Title: TKPR2 Tetraketide alpha-pyrone reductase 2, Arabidopsis thaliana

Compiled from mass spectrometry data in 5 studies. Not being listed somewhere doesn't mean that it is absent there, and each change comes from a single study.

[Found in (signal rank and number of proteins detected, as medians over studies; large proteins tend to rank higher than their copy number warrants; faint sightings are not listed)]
- seed; rank 2000 of 7800 (1 study)
- seedling; rank 3000 of 6100 (1 study)
- mature pollen; rank 2600 of 3700 (1 study)
- whole plant; rank 4900 of 7700 (2 studies, 2900 to 7000)